## NDOR1 – NADPH-dependent diflavin oxidoreductase 1 in Homo sapiens

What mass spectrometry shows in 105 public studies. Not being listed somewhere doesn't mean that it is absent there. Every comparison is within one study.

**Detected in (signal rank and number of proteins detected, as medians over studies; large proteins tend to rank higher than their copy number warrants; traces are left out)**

• SCaBER cells  #2500 of 5400 (1 study)
• blood platelets  #2200 of 4100 (1 study)
• blood neutrophils  #2700 of 5000 (1 study)
• vertebra bone marrow  #2800 of 5400 (1 study)
• LNCaP cells  #3700 of 8800 (1 study)
• HEK293 Flp-In cells  #3700 of 8400 (1 study)
• NCI-H660 cells  #3900 of 9500 (1 study)
• melanoma cells  #3500 of 7400 (1 study)
• HL-60 cells  #3100 of 5900 (1 study)
• jejunal enteroids  #3400 of 6700 (1 study)
• pelvis bone marrow  #3100 of 5500 (1 study)
• LS180 cells  #4400 of 11000 (1 study)
• Flp-In 293 cells  #3800 of 7700 (1 study)
• glioma stem cells  #3700 of 7000 (1 study)
• skin organoid epidermis  #3800 of 7100 (1 study)
• Ramos cells  #3800 of 6800 (1 study)
• RKO cells  #4000 of 7300 (3 studies, 3100 to 5000)
• germinal vesicle oocytes  #3700 of 6000 (1 study)
• induced pluripotent stem cells  #4300 of 8000 (4 studies, 3200 to 5000)
• MRC-5 cells (Homo sapiens with Simian adenovirus Y25 with Severe acute respiratory syndrome coronavirus 2)  #3800 of 5900 (1 study)
• mammary xenograft tumor (Homo sapiens with Mus musculus)  #4500 of 8300 (1 study)
• 2-cell embryo  #4000 of 6100 (1 study)
• MRC-5 cells  #4000 of 5900 (1 study)
• K562 cells  #4400 of 7200 (4 studies, 3100 to 5000)
• EBC-1 cells  #4300 of 7100 (1 study)
• MelJuSo cells  #4200 of 6700 (1 study)
• MM.1S cells  #4100 of 6200 (2 studies, 3500 to 4600)
• 1321N1 cells  #5400 of 11000 (1 study)
• HepG2 cells  #4800 of 8400 (2 studies, 4100 to 5500)
• lymphoma cell lines  #5000 of 9100 (1 study)
• HMC3 cells  #4800 of 8200 (1 study)
• organotypic epidermis  #4300 of 6700 (1 study)
• RC-K8 cells  #4700 of 7800 (1 study)
• MCF7 cells  #4300 of 6600 (3 studies, 4000 to 5000)
• HaCaT cells  #5000 of 9000 (2 studies, 4600 to 5500)
• iPSC-derived midbrain progenitor cells  #4300 of 6700 (1 study)
• Huh7 cells  #5300 of 9800 (3 studies, 3500 to 5600)
• A549 cells  #4800 of 8200 (4 studies, 3500 to 6500)
• LM2 cells  #4500 of 7100 (1 study)
• MDA-MB-468 cells  #5600 of 11000 (1 study)
• dermal fibroblasts  #4700 of 7500 (2 studies, 4500 to 4800)
• A375 cells  #4500 of 7000 (2 studies, 3600 to 5400)
• HEK293 cells  #5000 of 8200 (4 studies, 4400 to 5900)
• iPSC-derived neurons  #4900 of 8100 (3 studies, 2900 to 5500)
• CD8+ CAR-T cells  #4400 of 6400 (1 study)
• HEK293T cells  #5100 of 8500 (3 studies, 4400 to 6100)
• T24 cells  #5000 of 7700 (2 studies, 3800 to 6200)
• skin fibroblasts  #4800 of 7300 (2 studies, 4000 to 5700)
• BT-474 cells  #5100 of 8000 (2 studies, 4100 to 6000)
• Jurkat cells  #5000 of 7700 (3 studies, 4200 to 6000)
• HAP1 cells  #5300 of 8600 (3 studies, 3400 to 6300)
• SW480 cells  #5200 of 8500 (1 study)
• DLD-1 cells  #5400 of 8900 (3 studies, 2800 to 6000)
• U2OS cells  #5100 of 8000 (5 studies, 3200 to 5600)
• MV4-11 cells  #5300 of 8400 (2 studies, 4700 to 6000)
• iPSC-derived macrophages  #5600 of 9100 (1 study)
• HCT116 cells  #5400 of 8500 (2 studies, 3900 to 6900)
• cultured cancer cells  #5400 of 8300 (1 study)
• SK-MEL-28 cells  #6100 of 11000 (1 study)
• LS1034 cells  #5300 of 7900 (1 study)
• BT-20 cells  #5400 of 8100 (1 study)
• trophectoderm-like cells  #5600 of 8600 (1 study)
• brain endothelial cells  #5600 of 8500 (1 study)
• SK-MEL-2 cells  #5500 of 8000 (1 study)
• PC-3 cells  #5800 of 9000 (1 study)
• SH-SY5Y cells  #5800 of 9000 (2 studies, 5600 to 6100)
• lung endothelial cells  #5700 of 8500 (1 study)
• aortic endothelial cells  #5700 of 8600 (1 study)
• lentoid bodies  #5800 of 8700 (1 study)
• kidney endothelial cells  #5800 of 8500 (1 study)
• SW1463 cells  #5900 of 8600 (1 study)
• HUVEC  #5800 of 8500 (1 study)
• Merkel cell carcinoma xenograft tumor (Homo sapiens with Mus musculus)  #6600 of 11000 (1 study)
• ovarian tumor  #6100 of 8900 (1 study)
• head and neck squamous cell carcinoma tumor  #6300 of 9200 (1 study)
• iPSC-derived cardiomyocytes  #7200 of 11000 (1 study)
• prostate cancer cells  #6700 of 9600 (1 study)

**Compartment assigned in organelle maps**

• cytosol  HEK293 cells, CFBE41o- cells

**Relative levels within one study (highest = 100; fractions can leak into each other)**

• BT-20 cells 100, T47D cells 64, HCC1143 cells 50, HCC38 cells 49, down to CAL-51 cells 29
• MDA-MB-453 cells 100, SUM185PE cells 48, BT-549 cells 42, HCC2157 cells 39, down to HCC1599 cells 27

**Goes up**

• SARS-CoV-2 infection (24 h) vs mock [human Calu-3 cells]: 1.5x (n=3)
• imatinib-resistant ImR vs parental K562, both drug-free [human K562 chronic myeloid leukemia cells and their imatinib-resistant derivative ImR]: 1.4x (n=4)
• long-term estrogen-deprived (LTED) vs parental, both serum-starved and unstimulated [human MCF7 breast cancer cells]: 1.6x (n=3)
• long-term estrogen-deprived (LTED) cells in their own estrogen-free medium vs parental cells in normal medium [human MCF7 breast cancer cells]: 1.8x (n=3)
• long-term estrogen deprivation vs parental regular medium [human MCF7 breast cancer cells]: 1.8x (n=3)
• ZNF217 knockout vs wild type [human RC-K8 lymphoma cell clones]: 1.4x (n=4)
• palbociclib alone (enlarged) vs palbociclib plus Torin1 for 6 days [human RPE1 cells arrested in G1 with palbociclib]: 1.3x (n=3)

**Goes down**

• riboflavin-deficient vs 1 µM riboflavin medium, 96 h [human A375 melanoma cells]: 2.6x (n=5)
• riboflavin-deficient vs 1 µM riboflavin medium, 144 h [human A375 melanoma cells]: 5.7x (n=5)
• hypoxia (1% O2, 1 week) vs normoxia (21% O2) [human HEK293 wild-type cells]: 1.8x (n=3)
• chronic heat stress 39 °C for 1 day vs 37 °C, wild type [human HEK293T cells]: 1.7x (n=3)
• PHD2 and GSTP1 double knockout vs control [human HT29 colorectal cancer cells]: 1.8x (n=3)
• replicative senescent vs proliferative [total lysate of human IMR90 lung fibroblasts]: 1.5x (n=4)
• Inflachromene (5 days) vs untreated [proliferative early-passage human IMR90 lung fibroblasts]: 2.2x (n=3)
• DMAG-17 (3 days) vs untreated [proliferative early-passage human IMR90 lung fibroblasts]: 1.5x (n=3)
• serum starvation (0.01% FBS, 1 day) vs complete medium [proliferative early-passage human IMR90 lung fibroblasts]: 1.9x (n=3)
• day 4 vs day 0 of neuronal differentiation [H9 human embryonic stem cells differentiating into induced neurons by NGN2 induction]: 1.7x (n=2)
• day 6 vs day 0 of neuronal differentiation [H9 human embryonic stem cells differentiating into induced neurons by NGN2 induction]: 1.7x (n=2)
• day 8 vs day 0 of neuronal differentiation [H9 human embryonic stem cells differentiating into induced neurons by NGN2 induction]: 1.7x (n=2)
• day 10 vs day 0 of neuronal differentiation [H9 human embryonic stem cells differentiating into induced neurons by NGN2 induction]: 1.9x (n=2)
• day 12 vs day 0 of neuronal differentiation [H9 human embryonic stem cells differentiating into induced neurons by NGN2 induction]: 2x (n=2)
• day 7 of neuronal differentiation vs undifferentiated iPSCs [human KOLF2.1J iPSCs differentiated into neurons in culture]: 2.2x (n=5)
• day 10 of neuronal differentiation vs undifferentiated iPSCs [human KOLF2.1J iPSCs differentiated into neurons in culture]: 2.6x (n=5)
• day 14 of neuronal differentiation vs undifferentiated iPSCs [human KOLF2.1J iPSCs differentiated into neurons in culture]: 2.6x (n=5)
• day 21 of neuronal differentiation vs undifferentiated iPSCs [human KOLF2.1J iPSCs differentiated into neurons in culture]: 2x (n=5)
• day 28 of neuronal differentiation vs undifferentiated iPSCs [human KOLF2.1J iPSCs differentiated into neurons in culture]: 2x (n=5)
• day 7 of differentiation vs day 0 iPSCs [human Ff-I01 iPSCs differentiated into hepatocyte-like cells in 2D culture]: 2.4x (n=3)
• day 9 of differentiation vs day 0 iPSCs [human Ff-I01 iPSCs differentiated into hepatocyte-like cells in 2D culture]: 2.4x (n=3)
• day 11 of differentiation vs day 0 iPSCs [human Ff-I01 iPSCs differentiated into hepatocyte-like cells in 2D culture]: 2.5x (n=3)
• day 13 of differentiation vs day 0 iPSCs [human Ff-I01 iPSCs differentiated into hepatocyte-like cells in 2D culture]: 2.3x (n=3)
• day 17 of differentiation vs day 0 iPSCs [human Ff-I01 iPSCs differentiated into hepatocyte-like cells in 2D culture]: 3.4x (n=2)
• 10 nM R1881 vs ethanol vehicle [human LNCaP cells grown in charcoal-stripped serum medium]: quantified only in vehicle (n=3)
• compound T (48 h) vs DMSO [human LNCaP cells]: 1.5x (n=3)
• RMC-7977 (168 h) vs DMSO [human PANC-1 pancreatic cancer cells]: 1.7x (n=3)
• JNJ-64619178 plus indisulam (96 h) vs DMSO [human PSN1 pancreatic cancer cells]: 2.6x (n=8)
• palbociclib 6 days vs 2 days [human RPE1 cells arrested in G1 with palbociclib]: 1.4x (n=3)
• differentiation for 10 days vs undifferentiated, wild type [human SH-SY5Y neuroblastoma cells]: 2.2x (n=3)
• hypoxia vs normoxia, both at pH 6.4 [human SW1222 colorectal cancer cells]: 1.8x (n=3)
• TBXT-inhibiting DARPin D4 vs control DARPin E3_5, both with non-targeting sgRNA [human UM-Chor1 chordoma cells expressing Cas9]: 1.8x (n=3)
• TBXT-inhibiting DARPin D4 vs control DARPin E3_5, both with IGFBP3 knockout [human UM-Chor1 chordoma cells expressing Cas9]: 2x (n=3)

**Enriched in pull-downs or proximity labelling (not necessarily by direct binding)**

• TurboID-TRIM52 pull-down vs TurboID-EGFP pull-down, both with epoxomicin [streptavidin pull-downs of biotinylated proteins from human RKO cells expressing TurboID-TRIM52 vs streptavidin pull-downs of biotinylated proteins from human RKO cells expressing TurboID-EGFP]: 4.6x (n=3)

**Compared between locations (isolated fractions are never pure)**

• nucleus vs cytosol, resting cells [Homo sapiens CD4+ T cells]: 4.7x lower (n=3)
• membrane/organelle fraction vs cytosol, resting cells [Homo sapiens CD4+ T cells]: 2.6x lower (n=3)